Effect of the OSBP inhibitor OSW-1 on the OSBP-TurboID proximity proteome in canine MDCK cells (rows 1–150 of 300)

OSW-1 is a natural saponin of the ORPphilin class that binds oxysterol binding protein (OSBP), and also its relative ORP4, and blocks their lipid transfer. OSBP normally exchanges ER cholesterol for PI(4)P at ER–trans-Golgi contact sites. MDCK epithelial cells expressing OSBP fused to the biotin ligase TurboID were treated with 50 nM OSW-1 or vehicle for an hour, with biotin for the last 10 minutes. Labelled neighbours were isolated on streptavidin beads.

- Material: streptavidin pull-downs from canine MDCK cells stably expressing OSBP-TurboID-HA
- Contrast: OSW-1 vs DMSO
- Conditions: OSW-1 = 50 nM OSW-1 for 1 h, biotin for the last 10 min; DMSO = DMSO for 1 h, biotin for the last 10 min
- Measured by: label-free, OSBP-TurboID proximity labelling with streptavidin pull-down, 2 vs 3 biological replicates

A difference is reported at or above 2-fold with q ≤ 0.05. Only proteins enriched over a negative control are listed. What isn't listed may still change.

Of 2515 proteins compared, 38 were higher and 262 lower in “OSW-1” than in “DMSO”.

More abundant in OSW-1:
{"gene_or_accession": "Q3HTT4", "name": "Endothelin-converting enzyme 1", "factor": "16-fold", "same_direction_in": "2/2"}
{"gene_or_accession": "EPHA2", "name": "Receptor protein-tyrosine kinase", "factor": "13-fold", "same_direction_in": "2/2"}
{"gene_or_accession": "A0A5F4DG05", "name": "", "factor": "7.5-fold", "same_direction_in": "2/2"}
{"gene_or_accession": "TM9SF4", "name": "Transmembrane 9 superfamily member", "factor": "7.2-fold", "same_direction_in": "2/2"}
{"gene_or_accession": "A0A5F4C601", "name": "", "factor": "6.8-fold", "same_direction_in": "2/2"}
{"gene_or_accession": "IGF2R", "name": "Cation-independent mannose-6-phosphate receptor", "factor": "6.5-fold", "same_direction_in": "2/2"}
{"gene_or_accession": "CXADR", "name": "CXADR Ig-like cell adhesion molecule", "factor": "6.1-fold", "same_direction_in": "2/2"}
{"gene_or_accession": "TM9SF1", "name": "Transmembrane 9 superfamily member", "factor": "5.8-fold", "same_direction_in": "2/2"}
{"gene_or_accession": "A0A5F4C1Q4", "name": "", "factor": "5.7-fold", "same_direction_in": "2/2"}
{"gene_or_accession": "ALS2CL", "name": "ALS2 C-terminal like", "factor": "5.5-fold", "same_direction_in": "2/2"}
{"gene_or_accession": "A0A5F4CEL9", "name": "", "factor": "5.1-fold", "same_direction_in": "2/2"}
{"gene_or_accession": "A0A5F4CIL4", "name": "", "factor": "4.7-fold", "same_direction_in": "2/2"}
{"gene_or_accession": "SLC12A9", "name": "Solute carrier family 12 member 9", "factor": "4.5-fold", "same_direction_in": "2/2"}
{"gene_or_accession": "A0A5F4CWM1", "name": "", "factor": "4.2-fold", "same_direction_in": "2/2"}
{"gene_or_accession": "A0A5F4BVW1", "name": "", "factor": "3.8-fold", "same_direction_in": "2/2"}
{"gene_or_accession": "A0A5F4CDC8", "name": "", "factor": "3.7-fold", "same_direction_in": "2/2"}
{"gene_or_accession": "A0A5F4DJB2", "name": "", "factor": "3.7-fold", "same_direction_in": "2/2"}
{"gene_or_accession": "ATP9A", "name": "Phospholipid-transporting ATPase", "factor": "3.6-fold", "same_direction_in": "2/2"}
{"gene_or_accession": "CTNND1", "name": "Catenin delta 1", "factor": "3.6-fold", "same_direction_in": "2/2"}
{"gene_or_accession": "A0A5F4DB59", "name": "", "factor": "3.6-fold", "same_direction_in": "2/2"}
{"gene_or_accession": "Abcb11e", "name": "Bile salt export pump", "factor": "3.5-fold", "same_direction_in": "2/2"}
{"gene_or_accession": "A0A5F4CX60", "name": "", "factor": "3.5-fold", "same_direction_in": "2/2"}
{"gene_or_accession": "SLC12A4", "name": "K-Cl cotransporter", "factor": "3.3-fold", "same_direction_in": "2/2"}
{"gene_or_accession": "A0A5F4BQD4", "name": "", "factor": "3.2-fold", "same_direction_in": "2/2"}
{"gene_or_accession": "A0A5F4BTS8", "name": "", "factor": "3-fold", "same_direction_in": "2/2"}
{"gene_or_accession": "TMF1", "name": "TATA element modulatory factor 1", "factor": "3-fold", "same_direction_in": "2/2"}
{"gene_or_accession": "A0A5F4CLS2", "name": "", "factor": "2.8-fold", "same_direction_in": "2/2"}
{"gene_or_accession": "ATP6V0A1", "name": "V-type proton ATPase subunit a", "factor": "2.7-fold", "same_direction_in": "2/2"}
{"gene_or_accession": "A0A5F4BZY8", "name": "", "factor": "2.7-fold", "same_direction_in": "2/2"}
{"gene_or_accession": "A0A5F4C7F5", "name": "", "factor": "2.6-fold", "same_direction_in": "2/2"}
{"gene_or_accession": "CAV2", "name": "Caveolin-2", "factor": "2.6-fold", "same_direction_in": "2/2"}
{"gene_or_accession": "A0A5F4DAY2", "name": "", "factor": "2.6-fold", "same_direction_in": "2/2"}
{"gene_or_accession": "TM9SF2", "name": "Transmembrane 9 superfamily member", "factor": "2.5-fold", "same_direction_in": "2/2"}
{"gene_or_accession": "STOM", "name": "Stomatin", "factor": "2.4-fold", "same_direction_in": "2/2"}
{"gene_or_accession": "TRPV4", "name": "Ion_trans domain-containing protein", "factor": "2.4-fold", "same_direction_in": "2/2"}
{"gene_or_accession": "ZDHHC5", "name": "Palmitoyltransferase ZDHHC5", "factor": "2.4-fold", "same_direction_in": "2/2"}
{"gene_or_accession": "AUP1", "name": "AUP1 lipid droplet regulating VLDL assembly factor", "factor": "2.2-fold", "same_direction_in": "2/2"}
{"gene_or_accession": "F1PVV5", "name": "", "factor": "2-fold", "same_direction_in": "2/2"}

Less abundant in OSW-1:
{"gene_or_accession": "A0A5F4C2G2", "protein": "", "factor": "77-fold", "same_direction_in": "2/2"}
{"gene_or_accession": "A0A5F4BNW3", "protein": "", "factor": "75-fold", "same_direction_in": "2/2"}
{"gene_or_accession": "CEP170", "protein": "Centrosomal protein 170", "factor": "66-fold", "same_direction_in": "2/2"}
{"gene_or_accession": "HAUS6", "protein": "HAUS augmin like complex subunit 6", "factor": "61-fold", "same_direction_in": "2/2"}
{"gene_or_accession": "KNL1", "protein": "Kinetochore scaffold 1", "factor": "61-fold", "same_direction_in": "2/2"}
{"gene_or_accession": "CRYBG3", "protein": "Crystallin beta-gamma domain containing 3", "factor": "59-fold", "same_direction_in": "2/2"}
{"gene_or_accession": "RANBP2", "protein": "RAN binding protein 2", "factor": "43-fold", "same_direction_in": "2/2"}
{"gene_or_accession": "A0A5F4C6Q9", "protein": "", "factor": "28-fold", "same_direction_in": "2/2"}
{"gene_or_accession": "SHROOM2", "protein": "Shroom family member 2", "factor": "27-fold", "same_direction_in": "2/2"}
{"gene_or_accession": "VILL", "protein": "Villin like", "factor": "25-fold", "same_direction_in": "2/2"}
{"gene_or_accession": "A0A5F4CB21", "protein": "", "factor": "25-fold", "same_direction_in": "2/2"}
{"gene_or_accession": "A0A5F4D0F0", "protein": "", "factor": "25-fold", "same_direction_in": "2/2"}
{"gene_or_accession": "TACC3", "protein": "Transforming acidic coiled-coil containing protein 3", "factor": "24-fold", "same_direction_in": "2/2"}
{"gene_or_accession": "SEC16A", "protein": "Protein transport protein sec16", "factor": "24-fold", "same_direction_in": "2/2"}
{"gene_or_accession": "A0A5F4BS55", "protein": "", "factor": "22-fold", "same_direction_in": "2/2"}
{"gene_or_accession": "CCDC102A", "protein": "Coiled-coil domain containing 102A", "factor": "20-fold", "same_direction_in": "2/2"}
{"gene_or_accession": "A0A5F4BV73", "protein": "", "factor": "19-fold", "same_direction_in": "2/2"}
{"gene_or_accession": "SCEL", "protein": "Sciellin", "factor": "18-fold", "same_direction_in": "2/2"}
{"gene_or_accession": "A0A5F4CMM7", "protein": "", "factor": "18-fold", "same_direction_in": "2/2"}
{"gene_or_accession": "A0A5F4BTV5", "protein": "", "factor": "17-fold", "same_direction_in": "2/2"}
{"gene_or_accession": "LPP", "protein": "LIM domain containing preferred translocation partner in lipoma", "factor": "16-fold", "same_direction_in": "2/2"}
{"gene_or_accession": "A0A5F4BPC7", "protein": "", "factor": "16-fold", "same_direction_in": "2/2"}
{"gene_or_accession": "A0A5F4BW99", "protein": "", "factor": "16-fold", "same_direction_in": "2/2"}
{"gene_or_accession": "EDC3", "protein": "Enhancer of mRNA-decapping protein 3", "factor": "15-fold", "same_direction_in": "2/2"}
{"gene_or_accession": "A0A5F4C0D2", "protein": "", "factor": "15-fold", "same_direction_in": "2/2"}
{"gene_or_accession": "PPP1R12A", "protein": "Protein phosphatase 1 regulatory subunit", "factor": "14-fold", "same_direction_in": "2/2"}
{"gene_or_accession": "A0A5F4BZZ5", "protein": "", "factor": "14-fold", "same_direction_in": "2/2"}
{"gene_or_accession": "PPP1R15B", "protein": "Protein phosphatase 1 regulatory subunit 15B", "factor": "14-fold", "same_direction_in": "2/2"}
{"gene_or_accession": "A0A5F4CNT0", "protein": "", "factor": "14-fold", "same_direction_in": "2/2"}
{"gene_or_accession": "XRN1", "protein": "5'-3' exoribonuclease 1", "factor": "14-fold", "same_direction_in": "2/2"}
{"gene_or_accession": "SLAIN2", "protein": "SLAIN motif family member 2", "factor": "14-fold", "same_direction_in": "2/2"}
{"gene_or_accession": "A0A5F4BW17", "protein": "", "factor": "14-fold", "same_direction_in": "2/2"}
{"gene_or_accession": "A0A5F4BQM6", "protein": "", "factor": "14-fold", "same_direction_in": "2/2"}
{"gene_or_accession": "A0A5F4BP59", "protein": "", "factor": "13-fold", "same_direction_in": "2/2"}
{"gene_or_accession": "A0A5F4C8G3", "protein": "", "factor": "13-fold", "same_direction_in": "2/2"}
{"gene_or_accession": "A0A5F4BQ73", "protein": "", "factor": "13-fold", "same_direction_in": "2/2"}
{"gene_or_accession": "A0A5F4C5J4", "protein": "", "factor": "12-fold", "same_direction_in": "2/2"}
{"gene_or_accession": "SHTN1", "protein": "Shootin-1", "factor": "12-fold", "same_direction_in": "2/2"}
{"gene_or_accession": "A0A5F4D387", "protein": "", "factor": "12-fold", "same_direction_in": "2/2"}
{"gene_or_accession": "A0A5F4BQH4", "protein": "", "factor": "12-fold", "same_direction_in": "2/2"}
{"gene_or_accession": "A0A5F4BZI0", "protein": "", "factor": "12-fold", "same_direction_in": "2/2"}
{"gene_or_accession": "A0A5F4BV92", "protein": "", "factor": "12-fold", "same_direction_in": "2/2"}
{"gene_or_accession": "A0A5F4BY54", "protein": "", "factor": "11-fold", "same_direction_in": "2/2"}
{"gene_or_accession": "NEDD1", "protein": "NEDD1 gamma-tubulin ring complex targeting factor", "factor": "11-fold", "same_direction_in": "2/2"}
{"gene_or_accession": "A0A5F4BU90", "protein": "", "factor": "11-fold", "same_direction_in": "2/2"}
{"gene_or_accession": "GIGYF2", "protein": "GRB10 interacting GYF protein 2", "factor": "11-fold", "same_direction_in": "2/2"}
{"gene_or_accession": "PUF60", "protein": "60 kDa poly(U)-binding-splicing factor", "factor": "9.7-fold", "same_direction_in": "2/2"}
{"gene_or_accession": "LRRFIP1", "protein": "LRR binding FLII interacting protein 1", "factor": "9.6-fold", "same_direction_in": "2/2"}
{"gene_or_accession": "A0A5F4C8R4", "protein": "", "factor": "9.1-fold", "same_direction_in": "2/2"}
{"gene_or_accession": "UPF1", "protein": "UPF1 RNA helicase and ATPase", "factor": "9-fold", "same_direction_in": "2/2"}
{"gene_or_accession": "A0A5F4CBG8", "protein": "", "factor": "8.9-fold", "same_direction_in": "2/2"}
{"gene_or_accession": "A0A5F4C631", "protein": "", "factor": "8.7-fold", "same_direction_in": "2/2"}
{"gene_or_accession": "PTPN13", "protein": "Tyrosine-protein phosphatase non-receptor type 13", "factor": "8.6-fold", "same_direction_in": "2/2"}
{"gene_or_accession": "A0A5F4CDJ5", "protein": "", "factor": "8.6-fold", "same_direction_in": "2/2"}
{"gene_or_accession": "A0A5F4CAF4", "protein": "", "factor": "8.4-fold", "same_direction_in": "2/2"}
{"gene_or_accession": "A0A5F4BRN4", "protein": "", "factor": "8.4-fold", "same_direction_in": "2/2"}

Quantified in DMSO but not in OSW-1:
{"gene_or_accession": "A0A5F4CN94", "protein": "", "replicates_detected": "3/3"}
{"gene_or_accession": "PRRC2A", "protein": "Proline rich coiled-coil 2A", "replicates_detected": "3/3"}
{"gene_or_accession": "PRAG1", "protein": "PEAK1 related, kinase-activating pseudokinase 1", "replicates_detected": "3/3"}
{"gene_or_accession": "A0A5F4CAP1", "protein": "", "replicates_detected": "3/3"}
{"gene_or_accession": "A0A5F4CUJ9", "protein": "", "replicates_detected": "3/3"}
{"gene_or_accession": "SYNPO", "protein": "Synaptopodin", "replicates_detected": "3/3"}
{"gene_or_accession": "A0A5F4CRS1", "protein": "", "replicates_detected": "3/3"}
{"gene_or_accession": "A0A5F4BS35", "protein": "", "replicates_detected": "3/3"}
{"gene_or_accession": "WWTR1", "protein": "WW domain containing transcription regulator 1", "replicates_detected": "3/3"}
{"gene_or_accession": "A0A5F4BNX6", "protein": "", "replicates_detected": "3/3"}
{"gene_or_accession": "GTSE1", "protein": "G2 and S-phase expressed 1", "replicates_detected": "3/3"}
{"gene_or_accession": "A0A5F4BQY6", "protein": "", "replicates_detected": "3/3"}
{"gene_or_accession": "E2RJF8", "protein": "", "replicates_detected": "3/3"}
{"gene_or_accession": "A0A5F4BUD1", "protein": "", "replicates_detected": "3/3"}
{"gene_or_accession": "A0A5F4BUW7", "protein": "", "replicates_detected": "3/3"}
{"gene_or_accession": "A0A5F4C837", "protein": "", "replicates_detected": "3/3"}
{"gene_or_accession": "A0A5F4CS73", "protein": "", "replicates_detected": "3/3"}
{"gene_or_accession": "IRS2", "protein": "Insulin receptor substrate 2", "replicates_detected": "3/3"}
{"gene_or_accession": "SSH2", "protein": "Slingshot protein phosphatase 2", "replicates_detected": "3/3"}
{"gene_or_accession": "A0A5F4C3R7", "protein": "", "replicates_detected": "3/3"}
{"gene_or_accession": "ARHGAP35", "protein": "Rho GTPase-activating protein 35", "replicates_detected": "3/3"}
{"gene_or_accession": "SPAG5", "protein": "Sperm associated antigen 5", "replicates_detected": "3/3"}
{"gene_or_accession": "KANK2", "protein": "KN motif and ankyrin repeat domains 2", "replicates_detected": "3/3"}
{"gene_or_accession": "A0A5F4C5Z0", "protein": "", "replicates_detected": "3/3"}
{"gene_or_accession": "PPP1R13L", "protein": "Protein phosphatase 1 regulatory subunit 13 like", "replicates_detected": "3/3"}
{"gene_or_accession": "SASS6", "protein": "Spindle assembly abnormal protein 6 homolog", "replicates_detected": "3/3"}
{"gene_or_accession": "CEP85", "protein": "Centrosomal protein 85", "replicates_detected": "3/3"}
{"gene_or_accession": "A0A5F4BTQ9", "protein": "", "replicates_detected": "3/3"}
{"gene_or_accession": "A0A5F4C213", "protein": "", "replicates_detected": "3/3"}
{"gene_or_accession": "A0A5F4CM53", "protein": "", "replicates_detected": "3/3"}
{"gene_or_accession": "A0A5F4BRL1", "protein": "", "replicates_detected": "3/3"}
{"gene_or_accession": "SHROOM4", "protein": "Shroom family member 4", "replicates_detected": "3/3"}
{"gene_or_accession": "A0A5F4BQ67", "protein": "", "replicates_detected": "3/3"}
{"gene_or_accession": "A0A5F4BNJ6", "protein": "", "replicates_detected": "3/3"}
{"gene_or_accession": "RBM44", "protein": "RNA binding motif protein 44", "replicates_detected": "3/3"}
{"gene_or_accession": "SKA3", "protein": "Spindle and kinetochore-associated protein 3", "replicates_detected": "3/3"}
{"gene_or_accession": "ANKRD28", "protein": "Ankyrin repeat domain 28", "replicates_detected": "3/3"}
{"gene_or_accession": "ERCC6L", "protein": "ERCC excision repair 6 like, spindle assembly checkpoint helicase", "replicates_detected": "3/3"}
{"gene_or_accession": "A0A5F4BVB6", "protein": "", "replicates_detected": "3/3"}
{"gene_or_accession": "TEX2", "protein": "Testis expressed 2", "replicates_detected": "3/3"}
{"gene_or_accession": "A0A5F4CZE2", "protein": "", "replicates_detected": "3/3"}
{"gene_or_accession": "PPP6R1", "protein": "Protein phosphatase 6 regulatory subunit 1", "replicates_detected": "3/3"}
{"gene_or_accession": "SYNJ1", "protein": "Phosphoinositide 5-phosphatase", "replicates_detected": "3/3"}
{"gene_or_accession": "UTP14A", "protein": "Uncharacterized protein", "replicates_detected": "3/3"}
{"gene_or_accession": "A0A5F4BQX8", "protein": "", "replicates_detected": "3/3"}
{"gene_or_accession": "A0A5F4D8Y1", "protein": "", "replicates_detected": "3/3"}
{"gene_or_accession": "DBN1", "protein": "Drebrin 1", "replicates_detected": "3/3"}
{"gene_or_accession": "A0A5F4BYZ6", "protein": "", "replicates_detected": "3/3"}
{"gene_or_accession": "A0A5F4C9B2", "protein": "", "replicates_detected": "3/3"}
{"gene_or_accession": "PRRC2B", "protein": "Proline rich coiled-coil 2B", "replicates_detected": "3/3"}
{"gene_or_accession": "CLIP1", "protein": "CAP-Gly domain containing linker protein 1", "replicates_detected": "3/3"}
{"gene_or_accession": "A0A5F4BWL5", "protein": "", "replicates_detected": "3/3"}
{"gene_or_accession": "OBI1", "protein": "Ring finger protein 219", "replicates_detected": "3/3"}
{"gene_or_accession": "WWC1", "protein": "WW and C2 domain containing 1", "replicates_detected": "3/3"}
{"gene_or_accession": "A0A5F4BUV6", "protein": "", "replicates_detected": "3/3"}
{"gene_or_accession": "RIPK1", "protein": "Receptor interacting serine/threonine kinase 1", "replicates_detected": "3/3"}

Under OSW-1, labelling rises for membrane proteins of the ER, Golgi and endosomes: TM9SF1, TM9SF4, the mannose-6-phosphate receptor IGF2R, the V-ATPase subunit ATP6V0A1, the Golgi protein TMF1 and the flippase ATP9A. Surface cargoes such as EPHA2, endothelin-converting enzyme 1 and CXADR rise as well. Labelling falls for cytoskeletal and centrosomal proteins such as CEP170, HAUS6, TACC3 and SHROOM2, and for the ER exit-site scaffold SEC16A. OSW-1 is also strongly cytotoxic and acts on ORP4, so not every change need come through OSBP.